## Tripartite motif-containing protein 44 (TRIM44) in Homo sapiens

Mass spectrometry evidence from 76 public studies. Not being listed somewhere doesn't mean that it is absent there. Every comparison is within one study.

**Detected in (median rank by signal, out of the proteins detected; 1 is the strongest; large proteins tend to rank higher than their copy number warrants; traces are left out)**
* BLM cells [rank 2700 of 7700 (1 study)]
* OVCAR-8 cells [rank 2600 of 6600 (1 study)]
* heart left ventricle [rank 2900 of 5500 (1 study)]
* IMR-90 cells [rank 3800 of 8500 (1 study)]
* pancreatic cancer cells [rank 3300 of 6300 (1 study)]
* MDA-MB-231 cells [rank 3700 of 7700 (3 studies, 3000 to 5200)]
* HCT116 cells [rank 4400 of 9000 (1 study)]
* A375 cells [rank 4100 of 7900 (2 studies, 3500 to 4800)]
* SK-MEL-147 cells [rank 4200 of 8000 (1 study)]
* LPS141 cells [rank 4400 of 8200 (1 study)]
* LS1034 cells [rank 4400 of 7900 (1 study)]
* NCI-H1975 cells [rank 4400 of 7900 (1 study)]
* A431 cells [rank 4400 of 8000 (2 studies, 4300 to 4600)]
* U2OS cells [rank 4600 of 7600 (3 studies, 3300 to 4800)]
* HT-1080 cells [rank 5000 of 8900 (1 study)]
* MRC-5 cells [rank 4100 of 5900 (1 study)]
* HUVEC-CS cells [rank 4100 of 5900 (1 study)]
* A549 cells [rank 4900 of 8100 (4 studies, 3900 to 5400)]
* SW620 cells [rank 4600 of 7000 (2 studies, 4200 to 5000)]
* K562 cells [rank 4800 of 7500 (5 studies, 1800 to 5700)]
* MDA-MB-468 cells [rank 5800 of 11000 (1 study)]
* SK-MEL-2 cells [rank 5000 of 8000 (1 study)]
* fibroblasts [rank 4900 of 7600 (1 study)]
* hTERT RPE-1 cells [rank 5100 of 7800 (2 studies, 4900 to 5300)]
* 1321N1 cells [rank 6000 of 11000 (1 study)]
* THP-1 cells [rank 4900 of 7100 (1 study)]
* SW480 cells [rank 5200 of 8000 (2 studies, 4400 to 6100)]
* GAMG cells [rank 5100 of 7400 (1 study)]
* ovarian tumor [rank 5700 of 8900 (1 study)]
* endothelial colony forming cells [rank 5600 of 8300 (1 study)]
* kidney tubular epithelial cells [rank 5900 of 9200 (1 study)]
* embryoid bodies [rank 5800 of 9000 (1 study)]
* HepG2 cells [rank 5600 of 8200 (1 study)]
* foreskin fibroblasts [rank 5900 of 9000 (1 study)]
* kidney endothelial cells [rank 5700 of 8500 (1 study)]
* cardiac endothelial cells [rank 5800 of 8400 (1 study)]
* embryonic stem cells [rank 6000 of 9000 (1 study)]
* HEK293 cells [rank 6000 of 8900 (2 studies, 5800 to 6200)]
* SK-MEL-28 cells [rank 6900 of 11000 (1 study)]
* Merkel cell carcinoma xenograft tumor (Homo sapiens with Mus musculus) [rank 7100 of 11000 (1 study)]

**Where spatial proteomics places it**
* cytosol, including cytoskeleton [MCF7 cells, NCI-H322 cells, U251 cells]
* cytosol [HEK293 cells, SGBS preadipocytes]

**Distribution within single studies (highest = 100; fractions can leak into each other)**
* urinary tract cancer cells 100, pleura cancer cell lines 85, thyroid cancer cells 72, bone cancer cell lines 53, down to stomach cancer cell lines 21
* HCC1143 cells 100, SUM149PT cells 85, BT-20 cells 74, HCC38 cells 73, down to MCF7 cells 48
* SEM cells 100, RPMI-8402 cells 76, COG-LL-319h cells 68, P30-OHKUBO cells 66, down to PEER cells 17
* BLM cells 100, LPS141 cells 43, SK-MEL-147 cells 41, A431 cells 41, down to MCF7 cells 12

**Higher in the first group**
* primary B cells isolated from human peripheral blood and cultured; EBV infection (2 days) vs uninfected: 2.5x (n=3)
* cultured human cells; covalent PIN1 inhibitor CL41 vs DMSO: 1.3x (n=2)
* cultured human cells; FBL knockdown vs scrambled control, 48 h: 1.4x (n=3)
* cultured human cells; FBL knockdown vs scrambled control, 96 h: 1.5x (n=3)
* human HEK293 wild-type cells; hypoxia (1% O2, 1 week) vs normoxia (21% O2): 1.5x (n=3)
* human HEK293T cells; MLN4924 (2 µM, 6 h) vs DMSO: 3.5x (n=3)
* human HEK293T cells; MLN4924 (2 µM, 24 h) vs DMSO: 5.8x (n=3)
* human HEK293T cells; MG132 vs DMSO in complete medium: 5.2x (n=4)
* human HEK293T cells; MLN4924 vs DMSO in complete medium: 3.6x (n=4)
* human HEK293T cells; MG132 vs DMSO in cysteine-free medium: 2.9x (n=4)
* human HEK293T cells; MLN4924 vs DMSO in cysteine-free medium: 3.6x (n=4)
* human HT-1080 fibrosarcoma cells; elesclomol with CuCl2 vs vehicle (DMSO): 1.7x (n=3)
* proliferative early-passage human IMR90 lung fibroblasts; DMAG-17 (3 days) vs untreated: 1.5x (n=3)
* H9 human embryonic stem cells differentiating into induced neurons by NGN2 induction; day 1 vs day 0 of neuronal differentiation: 1.8x (n=2)
* H9 human embryonic stem cells differentiating into induced neurons by NGN2 induction; day 2 vs day 0 of neuronal differentiation: 2.3x (n=2)
* H9 human embryonic stem cells differentiating into induced neurons by NGN2 induction; day 4 vs day 0 of neuronal differentiation: 2.2x (n=2)
* H9 human embryonic stem cells differentiating into induced neurons by NGN2 induction; day 6 vs day 0 of neuronal differentiation: 2x (n=2); this study has 2 more such comparisons
* human K029A melanoma cells; chronic BRAF-inhibitor resistant vs parental, both DMSO-treated: 2.3x (n=3)
* human K029A melanoma cells; pitavastatin plus GGPP vs pitavastatin alone, in BRAF-inhibitor resistant cells: 1.5x (n=3)
* human OPM2 multiple myeloma cells; 100 nM carfilzomib (4 h) vs DMSO: 1.5x (n=3)
* human OPM2 multiple myeloma cells; 3 nM carfilzomib (16 h) vs DMSO: 1.5x (n=3)
* in vitro differentiated human SGBS adipocytes; rosiglitazone vs DMSO (8 days): 1.7x (n=3)
* in vitro differentiated human SGBS adipocytes; 10 µM TBBPS vs DMSO (8 days): 1.8x (n=4)
* PMA-differentiated human THP-1 macrophages; heat-inactivated MVA (12 h) vs mock-infected (12 h): 1.8x (n=2)
* human U251 glioblastoma cells under continuous temozolomide treatment; temozolomide for 21 days vs untreated: 2x (n=5)
* human U-2 OS osteosarcoma cells; IFN-γ (24 h) vs untreated control at 24 h: quantified only in IFN-γ 24 h (n=3)

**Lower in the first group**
* human 1BR3-hTERT immortalized fibroblasts; 6 Gy irradiation (48 h) vs untreated, in PBRM1 knockout cells: 1.5x (n=2)
* human A549 lung epithelial cells; A. baumannii outer membrane vesicles (100 μg/ml, 3 h) vs PBS: 2.1x (n=5)
* human DLD-1 colorectal cancer cells; WEHI-092 (10 µM, 6 h) vs DMSO: 1.6x (n=5)
* human DLD-1 colorectal adenocarcinoma cells; WEHI-092 (6 h) vs DMSO: 1.6x (n=5)
* human HCC827 lung adenocarcinoma cells; gefitinib-resistant HCC827/GR vs parental HCC827: quantified only in HCC827 parental (n=3)
* human HEK cells with inducible His-tagged AFG3L2; doxycycline-induced AFG3L2 E408Q vs uninduced (DMSO): 1.5x (n=5)
* human HEK cells with inducible His-tagged SPG7; doxycycline-induced SPG7 E409Q vs uninduced (DMSO): 1.7x (n=5)
* human HEK293T cells; 10-fold excess cysteine vs complete medium (24 h): 1.9x (n=4)
* CD34-positive hematopoietic stem cells from mobilized peripheral blood of healthy donors, expanded in vitro; 14 days on 2D polystyrene vs day 0: 2.6x (n=4)
* CD34-positive hematopoietic stem cells from mobilized peripheral blood of healthy donors, expanded in vitro; 14 days on 3D PDMS scaffolds vs day 0: 2x (n=4)
* human iPSC-derived cells carrying doxycycline-inducible NGN2, cultured feeder-free; day 7 of neuronal induction vs undifferentiated iPSCs: quantified only in iPSC (n=3)
* human iPSC-derived cells carrying doxycycline-inducible NGN2, cultured feeder-free; day 14 of neuronal induction vs undifferentiated iPSCs: 2.8x (n=3)
* human K029A melanoma cells; pitavastatin (24 h) vs DMSO, in BRAF-inhibitor resistant cells: 1.4x (n=3)
* human K562 cells; 10-fold excess cysteine vs complete medium (24 h): 1.5x (n=4)
* immortalized human KM155C25 skeletal muscle satellite cells; differentiation day 1 (24 h) vs proliferating myoblasts (day -1): 1.4x (n=3)
* immortalized human KM155C25 skeletal muscle satellite cells; differentiation day 2 (48 h) vs proliferating myoblasts (day -1): 1.5x (n=3)
* immortalized human KM155C25 skeletal muscle satellite cells; differentiation day 3 (72 h) vs proliferating myoblasts (day -1): 1.4x (n=3)
* immortalized human KM155C25 skeletal muscle satellite cells; differentiation day 4 (96 h) vs proliferating myoblasts (day -1): 1.4x (n=3)
* human LX-2 hepatic stellate cell line lysates; TGF-β1 vs untreated: 1.7x (n=6)
* human MDA-MB-231 breast cancer cells; CD44 siRNA knockdown vs control: 1.5x (n=3)
* human MDA-MB-231 breast cancer cells; palbociclib (7 days) vs DMSO, in serum-containing medium: 1.5x (n=2)
* human MDA-MB-231 breast cancer cells; WEHI-092 (10 µM, 24 h) vs DMSO: 1.7x (n=5)
* human MDA-MB-231 breast cancer cells; WEHI-092 (24 h) vs DMSO: 1.7x (n=5)
* human PaTu-8902 pancreatic cancer cells; 5 uM brequinar (24 h) vs DMSO: 1.4x (n=3)
* human PaTu-8902 pancreatic cancer cells; 5 uM brequinar (7 days) vs DMSO: 1.3x (n=3)
* human PaTu-8988T pancreatic cancer cells; 500 nM brequinar (24 h) vs DMSO: 1.6x (n=3)
* human PaTu-8988T pancreatic cancer cells; 5 uM brequinar (24 h) vs DMSO: 3.2x (n=3)
* human SEM B-cell acute lymphoblastic leukemia cells carrying an auxin-inducible degron on CTCF; CTCF degradation by IAA (12 h) vs untreated: 1.4x (n=3)
* human SEM B-cell acute lymphoblastic leukemia cells carrying an auxin-inducible degron on CTCF; CTCF degradation by IAA (24 h) vs untreated: 1.7x (n=3)
* human SEM B-cell acute lymphoblastic leukemia cells carrying an auxin-inducible degron on CTCF; CTCF degradation by IAA (48 h) vs untreated: 1.5x (n=3)

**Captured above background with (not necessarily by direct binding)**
* anti-p62 immunoprecipitates from human A549 cells vs IgG control immunoprecipitates from human A549 cells; p62 pull-down vs IgG control, untreated cells: quantified only in p62 IP untreated (n=4)
* Strep-Tactin pull-downs from human HEK293T cell lysate; H1.2 pull-down vs empty beads: 24x (n=3)
* anti-FLAG/STREP affinity purifications from human HEK293T cells; FLAG-STREP-Elongin-C/MYC-Elongin-B pull-down vs FLAG-STREP empty vector pull-down: quantified only in Elongin-C bait (n=3)

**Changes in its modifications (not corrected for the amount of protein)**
* K314 ubiquitination (GlyGly-Lys) (Q96DX7): human A549-ACE2 cells; SARS-CoV-2 infection (24 h) vs mock: 1.9x lower (n=4)
* S320 phosphorylation (Q96DX7): human OVCAR-8 ovarian cancer cells; brigatinib (2.5 µM, 24 h) vs untreated: 1.3x lower (n=3)
* S320 phosphorylation (Q96DX7): human RPE1 epithelial cells; DYRK1B-SFB overexpression (doxycycline, 36 h) vs DYRK1B control line: 1.6x lower (n=2)
* S336 phosphorylation (Q96DX7): human RPE1 epithelial cells; DYRK1B-SFB overexpression (doxycycline, 36 h) vs DYRK1B control line: 1.8x lower (n=2)
* T319 phosphorylation (Q96DX7): human OVCAR5 ovarian cancer cells; cisplatin for 24 h vs untreated, V5 control cells: quantified only in V5 cisplatin 24h (n=4)
* T344 phosphorylation (Q96DX7): human pluripotent stem cells differentiating into cerebral organoids; 8 days vs 0 min of differentiation: 1.6x higher (n=4)